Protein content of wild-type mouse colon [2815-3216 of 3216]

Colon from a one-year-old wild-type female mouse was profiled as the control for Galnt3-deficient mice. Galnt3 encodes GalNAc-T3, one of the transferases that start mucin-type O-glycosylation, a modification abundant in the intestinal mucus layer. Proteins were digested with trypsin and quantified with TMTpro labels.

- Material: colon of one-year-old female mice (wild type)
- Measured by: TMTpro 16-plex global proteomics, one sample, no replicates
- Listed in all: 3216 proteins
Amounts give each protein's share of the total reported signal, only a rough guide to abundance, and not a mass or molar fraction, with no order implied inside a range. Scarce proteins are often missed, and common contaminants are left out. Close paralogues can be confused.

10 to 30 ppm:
gene name,protein
Adck1,AarF domain-containing protein kinase 1
Amt,"Aminomethyltransferase, mitochondrial"
Arhgap25,Rho GTPase-activating protein 25
Arhgap5,Rho GTPase-activating protein 5
Arih1,E3 ubiquitin-protein ligase ARIH1
Armc8,Armadillo repeat-containing protein 8
Ate1,Arginyl-tRNA--protein transferase 1
Bckdk,Branched-chain alpha-ketoacid dehydrogenase kinase
Bri3bp,BRI3-binding protein
Cbfb,Core-binding factor subunit beta
Ccdc93,Coiled-coil domain-containing protein 93
Cog4,Conserved oligomeric Golgi complex subunit 4
Coq4,"Ubiquinone biosynthesis protein COQ4 homolog, mitochondrial"
Cpne4,Copine-4
Cpsf2,Cleavage and polyadenylation specificity factor subunit 2
Cwf19l1,CWF19-like protein 1
Dcaf1,DDB1- and CUL4-associated factor 1
Dcaf11,DDB1- and CUL4-associated factor 11
Dctn6,Dynactin subunit 6
Dhrs7b,Dehydrogenase/reductase SDR family member 7B
Dock8,Dedicator of cytokinesis protein 8
Dync2h1,Cytoplasmic dynein 2 heavy chain 1
Dyrk1b,Dual specificity tyrosine-phosphorylation-regulated kinase 1B
Ecsit,"Evolutionarily conserved signaling intermediate in Toll pathway, mitochondrial"
Emc7,Endoplasmic reticulum membrane protein complex subunit 7
Ephb2,Ephrin type-B receptor 2
Epn3,Epsin-3
Exd2,Exonuclease 3'-5' domain-containing protein 2
Exoc1,Exocyst complex component 1
Frg1,Protein FRG1
Gga2,ADP-ribosylation factor-binding protein GGA2
Ggps1,Geranylgeranyl pyrophosphate synthase
Gpatch8,G patch domain-containing protein 8
Heatr5b,HEAT repeat-containing protein 5B
Ifih1,Interferon-induced helicase C domain-containing protein 1
Iqsec2,IQ motif and SEC7 domain-containing protein 2
Jagn1,Protein jagunal homolog 1
Las1l,Ribosomal biogenesis protein LAS1L
Llgl2,LLGL scribble cell polarity complex component 2
Lrrc4b,Leucine-rich repeat-containing protein 4B
Mcrip1,Mapk-regulated corepressor-interacting protein 1
Mrpl40,Large ribosomal subunit protein mL40
Mtss1,Protein MTSS 1
Naa10,N-alpha-acetyltransferase 10
Nrp1,Neuropilin-1
Nudcd3,NudC domain-containing protein 3
Pals1,Protein PALS1
Pank2,"Pantothenate kinase 2, mitochondrial"
Penk,Proenkephalin-A
Ppig,Peptidyl-prolyl cis-trans isomerase G
Ppp1r8,Nuclear inhibitor of protein phosphatase 1
Ptpre,Receptor-type tyrosine-protein phosphatase epsilon
Rbm27,RNA-binding protein 27
Rbm5,RNA-binding protein 5
Retreg3,Reticulophagy regulator 3
Rmc1,Regulator of MON1-CCZ1 complex
Rpp30,Ribonuclease P protein subunit p30
Sf3b4,Splicing factor 3B subunit 4
Sf3b5,Splicing factor 3B subunit 5
Sigirr,Single Ig IL-1-related receptor
Sipa1,Signal-induced proliferation-associated protein 1
Slc26a1,Sulfate anion transporter 1
Smyd5,Protein-lysine N-trimethyltransferase SMYD5
Snf8,Vacuolar-sorting protein SNF8
Snrpd1,Small nuclear ribonucleoprotein Sm D1
Tbrg4,FAST kinase domain-containing protein 4
Timm29,Mitochondrial import inner membrane translocase subunit Tim29
Tmem126b,"Complex I assembly factor TMEM126B, mitochondrial"
Tmem38b,Trimeric intracellular cation channel type B
Trabd,TraB domain-containing protein
Trip12,E3 ubiquitin-protein ligase TRIP12
Tsc2,Tuberin
Tsr2,Pre-rRNA-processing protein TSR2 homolog
Ttc1,Tetratricopeptide repeat protein 1
Unc93b1,Protein unc-93 homolog B1
Uros,Uroporphyrinogen-III synthase
Usp10,Ubiquitin carboxyl-terminal hydrolase 10
Vps33b,Vacuolar protein sorting-associated protein 33B
Washc5,WASH complex subunit 5
Znf638,Zinc finger protein 638

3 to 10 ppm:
gene name,name
Aamdc,Mth938 domain-containing protein
Abca3,Phospholipid-transporting ATPase ABCA3
Abca7,ATP-binding cassette sub-family A member 7
Abcd2,ATP-binding cassette sub-family D member 2
Abhd5,1-acylglycerol-3-phosphate O-acyltransferase ABHD5
Adcy9,Adenylate cyclase type 9
Adi1,Acireductone dioxygenase
Agap2,"Arf-GAP with GTPase, ANK repeat and PH domain-containing protein 2"
Ago1,Protein argonaute-1
Agpat2,1-acyl-sn-glycerol-3-phosphate acyltransferase beta
Anapc1,Anaphase-promoting complex subunit 1
Anapc13,Anaphase-promoting complex subunit 13
Anapc4,Anaphase-promoting complex subunit 4
Angel2,Protein angel homolog 2
Ankrd44,Serine/threonine-protein phosphatase 6 regulatory ankyrin repeat subunit B
Aox1,Aldehyde oxidase 1
Ap3m2,AP-3 complex subunit mu-2
Apaf1,Apoptotic protease-activating factor 1
Apom,Apolipoprotein M
Appl2,DCC-interacting protein 13-beta
Arap3,"Arf-GAP with Rho-GAP domain, ANK repeat and PH domain-containing protein 3"
Arhgap23,Rho GTPase-activating protein 23
Arhgap32,Rho GTPase-activating protein 32
Arpp19,cAMP-regulated phosphoprotein 19
Ascc2,Activating signal cointegrator 1 complex subunit 2
Aspscr1,Tether containing UBX domain for GLUT4
Atp8b1,Phospholipid-transporting ATPase IC
B4galnt1,"Beta-1,4 N-acetylgalactosaminyltransferase 1"
Babam2,BRISC and BRCA1-A complex member 2
Bbox1,Gamma-butyrobetaine dioxygenase
Bola3,BolA-like protein 3
Cacna1e,Voltage-dependent R-type calcium channel subunit alpha-1E
Card19,Caspase recruitment domain-containing protein 19
Carmil1,F-actin-uncapping protein LRRC16A
Cars2,"Probable cysteine--tRNA ligase, mitochondrial"
Ccdc124,Coiled-coil domain-containing protein 124
Ccdc43,Coiled-coil domain-containing protein 43
Ccdc91,Coiled-coil domain-containing protein 91
Cd209b,CD209 antigen-like protein B
Cdc16,Cell division cycle protein 16 homolog
Cdk18,Cyclin-dependent kinase 18
Cers2,Ceramide synthase 2
Cfdp1,Craniofacial development protein 1
Chi3l1,Chitinase-3-like protein 1
Chid1,Chitinase domain-containing protein 1
Chkb,Choline/ethanolamine kinase
Chm,Rab proteins geranylgeranyltransferase component A 1
Ciao2a,Cytosolic iron-sulfur assembly component 2A
Clca3a1,Calcium-activated chloride channel regulator 3A-1
Clcn3,H(+)/Cl(-) exchange transporter 3
Clcn6,H(+)/Cl(-) exchange transporter 6
Clec16a,Protein CLEC16A
Clec3b,Tetranectin
Clptm1,Putative lipid scramblase CLPTM1
Cmc1,COX assembly mitochondrial protein homolog
Cmtr1,Cap-specific mRNA (nucleoside-2'-O-)-methyltransferase 1
Cog6,Conserved oligomeric Golgi complex subunit 6
Cog7,Conserved oligomeric Golgi complex subunit 7
Commd6,COMM domain-containing protein 6
Comtd1,Catechol O-methyltransferase domain-containing protein 1
Copz2,Coatomer subunit zeta-2
Csf1r,Macrophage colony-stimulating factor 1 receptor
Cuta,Protein CutA
Cyp20a1,Cytochrome P450 20A1
Cyp4v2,Cytochrome P450 4V2
D17h6s53e,Uncharacterized protein C6orf47 homolog
Dbr1,Lariat debranching enzyme
Dip2a,Disco-interacting protein 2 homolog A
Dmac2l,"ATP synthase subunit s, mitochondrial"
Dnlz,DNL-type zinc finger protein
Dock4,Dedicator of cytokinesis protein 4
Dpp9,Dipeptidyl peptidase 9
Dr1,Protein Dr1
Dtd2,D-aminoacyl-tRNA deacylase 2
Ears2,"Nondiscriminating glutamyl-tRNA synthetase EARS2, mitochondrial"
Ecd,Protein ecdysoneless homolog
Ece1,Endothelin-converting enzyme 1
Ecm1,Extracellular matrix protein 1
Efr3a,Protein EFR3 homolog A
Eif2d,Eukaryotic translation initiation factor 2D
Eif4ebp2,Eukaryotic translation initiation factor 4E-binding protein 2
Eri3,ERI1 exoribonuclease 3
Erlec1,Endoplasmic reticulum lectin 1
Etnppl,Ethanolamine-phosphate phospho-lyase
Exoc6,Exocyst complex component 6
Exosc3,Exosome complex component RRP40
Exosc8,Exosome complex component RRP43
Faim,Fas apoptotic inhibitory molecule 1
Fam210a,Protein FAM210A
Fam241a,Uncharacterized protein FAM241A
Fastkd2,"FAST kinase domain-containing protein 2, mitochondrial"
Fmo4,Dimethylaniline monooxygenase [N-oxide-forming] 4
Fntb,Protein farnesyltransferase subunit beta
Fsd2,Fibronectin type III and SPRY domain-containing protein 2
Ftsj3,pre-rRNA 2'-O-ribose RNA methyltransferase FTSJ3
Gab1,GRB2-associated-binding protein 1
Gas6,Growth arrest-specific protein 6
Gatad2b,Transcriptional repressor p66-beta
Gdpgp1,GDP-D-glucose phosphorylase 1
Ghdc,GH3 domain-containing protein
Gid8,Glucose-induced degradation protein 8 homolog
Git2,ARF GTPase-activating protein GIT2
Glrx2,"Glutaredoxin-2, mitochondrial"
Gnl1,Guanine nucleotide-binding protein-like 1
Gosr1,Golgi SNAP receptor complex member 1
Gp5,Platelet glycoprotein V
Gpc1,Glypican-1
Grb7,Growth factor receptor-bound protein 7
Gria4,Glutamate receptor 4
Grin2b,"Glutamate receptor ionotropic, NMDA 2B"
Grsf1,G-rich sequence factor 1
Guf1,"Translation factor Guf1, mitochondrial"
Hddc2,5'-deoxynucleotidase HDDC2
Hp1bp3,Heterochromatin protein 1-binding protein 3
Hsdl1,Inactive hydroxysteroid dehydrogenase-like protein 1
Hspa13,Heat shock 70 kDa protein 13
Hspa14,Heat shock 70 kDa protein 14
Hspbp1,Hsp70-binding protein 1
Ifi35,Interferon-induced 35 kDa protein homolog
Igfals,Insulin-like growth factor-binding protein complex acid labile subunit
Igfbp7,Insulin-like growth factor-binding protein 7
Ints10,Integrator complex subunit 10
Iyd,Iodotyrosine deiodinase 1
Jcad,Junctional cadherin 5-associated protein
Khnyn,Protein KHNYN
Kifbp,KIF-binding protein
L3hypdh,Trans-L-3-hydroxyproline dehydratase
Lamtor5,Ragulator complex protein LAMTOR5
Larp4b,La-related protein 4B
Lbh,Protein LBH
Lemd2,LEM domain-containing protein 2
Lmod2,Leiomodin-2
Lpgat1,Acyl-CoA:lysophosphatidylglycerol acyltransferase 1
Lrch1,Leucine-rich repeat and calponin homology domain-containing protein 1
Lrrc8d,Volume-regulated anion channel subunit LRRC8D
Lrrk2,Leucine-rich repeat serine/threonine-protein kinase 2
Man1a1,"Mannosyl-oligosaccharide 1,2-alpha-mannosidase IA"
Map3k5,Mitogen-activated protein kinase kinase kinase 5
Mcee,"Methylmalonyl-CoA epimerase, mitochondrial"
Med24,Mediator of RNA polymerase II transcription subunit 24
Metap1,Methionine aminopeptidase 1
Micu1,"Calcium uptake protein 1, mitochondrial"
Mif4gd,MIF4G domain-containing protein
Mpv17,Mitochondrial inner membrane protein Mpv17
Mrpl10,Large ribosomal subunit protein uL10m
Mrpl14,Large ribosomal subunit protein uL14m
Mrps16,Small ribosomal subunit protein bS16m
Mrps2,Small ribosomal subunit protein uS2m
Mtm1,Myotubularin
Mtmr3,"Phosphatidylinositol-3,5-bisphosphate 3-phosphatase MTMR3"
Mtmr6,"Phosphatidylinositol-3,5-bisphosphate 3-phosphatase MTMR6"
Mtres1,Mitochondrial transcription rescue factor 1
Mtss2,Protein MTSS 2
Myo1g,Unconventional myosin-Ig
Mzb1,Marginal zone B- and B1-cell-specific protein
Naa25,"N-alpha-acetyltransferase 25, NatB auxiliary subunit"
Nek7,Serine/threonine-protein kinase Nek7
Nfic,Nuclear factor 1 C-type
Nme3,Nucleoside diphosphate kinase 3
Nmi,N-myc-interactor
Nol3,Nucleolar protein 3
Nt5c3b,7-methylguanosine phosphate-specific 5'-nucleotidase
Nt5dc1,5'-nucleotidase domain-containing protein 1
Nup188,Nucleoporin NUP188
Nup93,Nuclear pore complex protein Nup93
Ocln,Occludin
Orm1,Alpha-1-acid glycoprotein 1
Osbpl11,Oxysterol-binding protein-related protein 11
Pafah1b2,Platelet-activating factor acetylhydrolase IB subunit alpha2
Pak1ip1,p21-activated protein kinase-interacting protein 1
Pam16,Mitochondrial import inner membrane translocase subunit TIM16
Pars2,"Probable proline--tRNA ligase, mitochondrial"
Pcnt,Pericentrin
Pdgfrb,Platelet-derived growth factor receptor beta
Pdzd8,PDZ domain-containing protein 8
Phf5a,PHD finger-like domain-containing protein 5A
Phyhd1,Phytanoyl-CoA dioxygenase domain-containing protein 1
Phykpl,5-phosphohydroxy-L-lysine phospho-lyase
Pik3c3,Phosphatidylinositol 3-kinase catalytic subunit type 3
Plekhf2,Pleckstrin homology domain-containing family F member 2
Plod1,"Procollagen-lysine,2-oxoglutarate 5-dioxygenase 1"
Plxna1,Plexin-A1
Pnpla8,Calcium-independent phospholipase A2-gamma
Polr1c,DNA-directed RNA polymerases I and III subunit RPAC1
Polr2b,DNA-directed RNA polymerase II subunit RPB2
Pon2,Serum paraoxonase/arylesterase 2
Ppie,Peptidyl-prolyl cis-trans isomerase E
Ppil4,Peptidyl-prolyl cis-trans isomerase-like 4
Ppm1l,Protein phosphatase 1L
Ppp1r37,Protein phosphatase 1 regulatory subunit 37
Ppp1r3f,Protein phosphatase 1 regulatory subunit 3F
Ppp2r1b,Serine/threonine-protein phosphatase 2A 65 kDa regulatory subunit A beta isoform
Ppp2r5b,Serine/threonine-protein phosphatase 2A 56 kDa regulatory subunit beta isoform
Prcp,Lysosomal Pro-X carboxypeptidase
Prkcz,Protein kinase C zeta type
Prxl2b,Prostamide/prostaglandin F synthase
Psd4,PH and SEC7 domain-containing protein 4
Psmd10,26S proteasome non-ATPase regulatory subunit 10
Ptpn12,Tyrosine-protein phosphatase non-receptor type 12
Ptprf,Receptor-type tyrosine-protein phosphatase F
Pxmp2,Peroxisomal membrane protein 2
Pyhin1,Pyrin and HIN domain-containing protein 1
Q9D7E4,UPF0449 protein C19orf25 homolog
Qrich1,Transcriptional regulator QRICH1
R3hcc1,R3H and coiled-coil domain-containing protein 1
Rab23,Ras-related protein Rab-23
Ralgapa2,Ral GTPase-activating protein subunit alpha-2
Ranbp6,Ran-binding protein 6
Rbbp5,Retinoblastoma-binding protein 5
Rbks,Ribokinase
Rbm12,RNA-binding protein 12
Rbm15,RNA-binding protein 15
Rdh11,Retinol dehydrogenase 11
Renbp,N-acylglucosamine 2-epimerase
Retreg2,Reticulophagy regulator 2
Rgs10,Regulator of G-protein signaling 10
Rgs14,Regulator of G-protein signaling 14
Rnps1,RNA-binding protein with serine-rich domain 1
Rps6ka5,Ribosomal protein S6 kinase alpha-5
Rrp1,Ribosomal RNA processing protein 1 homolog A
Sarm1,NAD(+) hydrolase SARM1
Sbno1,Protein strawberry notch homolog 1
Scd1,Acyl-CoA desaturase 1
Scg3,Secretogranin-3
Scyl1,N-terminal kinase-like protein
Sdc4,Syndecan-4
Sec11c,Signal peptidase complex catalytic subunit SEC11C
Selenoh,Selenoprotein H
Selenoo,"Protein adenylyltransferase SelO, mitochondrial"
Sephs1,"Selenide, water dikinase 1"
Sgcb,Beta-sarcoglycan
Shroom3,Protein Shroom3
Sirt3,NAD-dependent protein deacetylase sirtuin-3
Slc22a13,Solute carrier family 22 member 13
Slc23a2,Solute carrier family 23 member 2
Slc43a1,Large neutral amino acids transporter small subunit 3
Slc4a8,Electroneutral sodium bicarbonate exchanger 1
Slco1a6,Solute carrier organic anion transporter family member 1A6
Smcr8,Guanine nucleotide exchange protein SMCR8
Smg1,Serine/threonine-protein kinase SMG1
Snrnp40,U5 small nuclear ribonucleoprotein 40 kDa protein
Snx15,Sorting nexin-15
Sorl1,Sortilin-related receptor
Spast,Spastin
Specc1l,Cytospin-A
Sphk2,Sphingosine kinase 2
Spryd7,SPRY domain-containing protein 7
Srgap2,SLIT-ROBO Rho GTPase-activating protein 2
Srpk2,SRSF protein kinase 2
Steap4,Metalloreductase STEAP4
Stk25,Serine/threonine-protein kinase 25
Strip1,Striatin-interacting protein 1
Stx6,Syntaxin-6
Tanc1,Protein TANC1
Tanc2,Protein TANC2
Tap1,Antigen peptide transporter 1
Tbc1d1,TBC1 domain family member 1
Tbce,Tubulin-specific chaperone E
Tbcel,Tubulin-specific chaperone cofactor E-like protein
Thrsp,Thyroid hormone-inducible hepatic protein
Timm22,Mitochondrial import inner membrane translocase subunit Tim22
Tmem126a,Transmembrane protein 126A
Tmem176b,Transmembrane protein 176B
Tnpo3,Transportin-3
Tomm20,Mitochondrial import receptor subunit TOM20 homolog
Tomm34,Mitochondrial import receptor subunit TOM34
Tra2a,Transformer-2 protein homolog alpha
Trappc5,Trafficking protein particle complex subunit 5
Trappc9,Trafficking protein particle complex subunit 9
Trim3,Tripartite motif-containing protein 3
Trmt10c,tRNA methyltransferase 10 homolog C
Trpv4,Transient receptor potential cation channel subfamily V member 4
Tspan9,Tetraspanin-9
Tubgcp3,Gamma-tubulin complex component 3
Txndc9,Thioredoxin domain-containing protein 9
Txnl4a,Thioredoxin-like protein 4A
Ube2e3,Ubiquitin-conjugating enzyme E2 E3
Ube2g1,Ubiquitin-conjugating enzyme E2 G1
Ube4b,Ubiquitin conjugation factor E4 B
Ubr3,E3 ubiquitin-protein ligase UBR3
Ubr5,E3 ubiquitin-protein ligase UBR5
Ubxn7,UBX domain-containing protein 7
Ulk3,Serine/threonine-protein kinase ULK3
Vps52,Vacuolar protein sorting-associated protein 52 homolog
Washc1,WASH complex subunit 1
Wdr26,WD repeat-containing protein 26
Wdr77,Methylosome protein WDR77
Wdr91,WD repeat-containing protein 91
Wnk2,Serine/threonine-protein kinase WNK2
Xab2,Pre-mRNA-splicing factor SYF1
Zer1,Protein zer-1 homolog
Znfx1,NFX1-type zinc finger-containing protein 1

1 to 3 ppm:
gene,protein name
A1bg,Alpha-1B-glycoprotein
Als2,Alsin
Arhgef12,Rho guanine nucleotide exchange factor 12
Atat1,Alpha-tubulin N-acetyltransferase 1
Atg16l1,Autophagy-related protein 16-1
Ccdc51,Mitochondrial potassium channel
Ccm2,Cerebral cavernous malformations protein 2 homolog
Cic,Protein capicua homolog
Cwc27,Spliceosome-associated protein CWC27 homolog
Dgkz,Diacylglycerol kinase zeta
Fbxo6,F-box only protein 6
Gpam,"Glycerol-3-phosphate acyltransferase 1, mitochondrial"
Mrpl44,Large ribosomal subunit protein mL44
Ms4a1,B-lymphocyte antigen CD20
Nos1,Nitric oxide synthase 1
Paox,Peroxisomal N(1)-acetyl-spermine/spermidine oxidase
Pgs1,"CDP-diacylglycerol--glycerol-3-phosphate 3-phosphatidyltransferase, mitochondrial"
Polr2a,DNA-directed RNA polymerase II subunit RPB1
Rab11fip2,Rab11 family-interacting protein 2
Seh1l,Nucleoporin SEH1
Sgtb,Small glutamine-rich tetratricopeptide repeat-containing protein beta
Srgap3,SLIT-ROBO Rho GTPase-activating protein 3
Sun1,SUN domain-containing protein 1
Taf5,Transcription initiation factor TFIID subunit 5
Tph2,Tryptophan 5-hydroxylase 2
Tubgcp6,Gamma-tubulin complex component 6
Txnrd3,Thioredoxin reductase 3
Use1,Vesicle transport protein USE1
Usp48,Ubiquitin carboxyl-terminal hydrolase 48
Vps41,Vacuolar protein sorting-associated protein 41 homolog